Title: Mannose-1-phosphate guanylyltransferase catalytic subunit beta (GMPPB), Sus scrofa

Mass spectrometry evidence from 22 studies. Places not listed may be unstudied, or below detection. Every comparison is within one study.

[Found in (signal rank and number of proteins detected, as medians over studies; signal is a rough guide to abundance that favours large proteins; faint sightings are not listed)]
pituitary gland  #210 of 6400 (1 study)
pancreas  #610 of 6500 (2 studies, 450 to 780)
liver  #770 of 3700 (2 studies, 580 to 970)
fermented sausage (Sus scrofa with Lactococcus lactis)  #710 of 1900 (1 study)
IPEC-J2 cells  #780 of 2000 (1 study)
longissimus dorsi muscle  #1300 of 5100 (1 study)
pancreatic ductal organoids  #1800 of 8300 (1 study)
IPEC-J2 cells (Sus scrofa with Salmonella enterica)  #910 of 2100 (1 study)
airway leukocytes  #1000 of 2400 (1 study)
lung  #1100 of 2800 (2 studies, 430 to 1800)
lung lower lobe  #1300 of 3200 (1 study)
duodenum  #1500 of 3500 (1 study)
lung upper lobe  #1400 of 2900 (1 study)
artery  #1200 of 2100 (1 study)
lung  #1700 of 4200 (2 studies, 1100 to 2300)
distal colon  #1500 of 3200 (1 study)
skeletal muscle  #1500 of 3000 (1 study)
endometrium  #2000 of 5100 (1 study)
granulosa cells  #1900 of 4300 (1 study)
jejunum  #2000 of 3500 (1 study)
peripheral blood mononuclear cells  #1900 of 2800 (1 study)
cerebral cortex  #2500 of 4600 (1 study)
proximal colon  #2200 of 3500 (1 study)
heart left ventricle  #2300 of 3500 (1 study)
caudate nucleus  #2900 of 5100 (1 study)